Title: Mitochondrial translation factor sls1 (sls1) in Schizosaccharomyces pombe

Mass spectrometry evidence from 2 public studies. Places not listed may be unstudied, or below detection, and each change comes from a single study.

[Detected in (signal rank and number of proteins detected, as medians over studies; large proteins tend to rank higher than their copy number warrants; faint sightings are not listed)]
cultured cells — rank 2200 of 3600 (1 study)

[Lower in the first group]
Schizosaccharomyces pombe whole-cell lysates; phosphate-free medium for 8 h vs before starvation: 1.3-fold
Schizosaccharomyces pombe whole-cell lysates; phosphate-free medium for 12 h vs before starvation: 1.4-fold
Schizosaccharomyces pombe whole-cell lysates; phosphate-free medium for 24 h vs before starvation: 1.8-fold